Title: Protein-L-isoaspartate O-methyltransferase (PCMT1), Macaca mulatta

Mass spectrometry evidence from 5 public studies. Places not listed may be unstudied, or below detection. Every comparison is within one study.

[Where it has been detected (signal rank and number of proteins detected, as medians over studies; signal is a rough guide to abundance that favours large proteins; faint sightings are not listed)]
- hypothalamus; no. 190 of 6100 (1 study)
- supramarginal gyrus; no. 210 of 6200 (1 study)
- frontal pole; no. 220 of 6000 (1 study)
- superior temporal gyrus; no. 220 of 6000 (1 study)
- entorhinal cortex; no. 100 of 1300 (1 study)
- primary visual cortex; no. 130 of 1200 (1 study)
- dorsolateral prefrontal cortex; no. 130 of 1100 (1 study)
- hippocampus; no. 320 of 5800 (1 study)
- pituitary gland; no. 450 of 7200 (1 study)
- fallopian tube; no. 540 of 6400 (1 study)
- heart; no. 390 of 3300 (1 study)
- thymus; no. 560 of 6800 (1 study)
- skeletal muscle; no. 320 of 2000 (1 study)
- ovary; no. 550 of 4400 (1 study)
- aortic arch; no. 610 of 4800 (1 study)
- carotid artery; no. 620 of 4500 (1 study)
- facial skin; no. 550 of 3400 (1 study)
- femoral artery; no. 560 of 3500 (1 study)
- thyroid gland; no. 680 of 5000 (1 study)
- uterus; no. 670 of 4800 (1 study)
- femoral vein; no. 570 of 3300 (1 study)
- skin of back; no. 790 of 5300 (1 study)
- seminal plasma; no. 450 of 1600 (1 study)
- duodenum; no. 890 of 5900 (1 study)
- liver; no. 880 of 4900 (1 study)
- ileocecum; no. 920 of 5300 (1 study)
- stomach; no. 1100 of 6600 (1 study)
- pancreas; no. 1100 of 5300 (1 study)
- lung; no. 1300 of 6200 (1 study)
- cecum; no. 1400 of 6500 (1 study)
- kidney; no. 1500 of 5900 (1 study)

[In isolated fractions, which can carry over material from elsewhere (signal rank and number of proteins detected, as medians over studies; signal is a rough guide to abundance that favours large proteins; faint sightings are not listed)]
- lens nucleus, water-soluble fraction; no. 54 of 180 (1 study)
- lens nucleus, water-insoluble fraction; no. 73 of 270 (1 study)
- prefrontal cortex, heat-stable fraction; no. 360 of 1200 (1 study)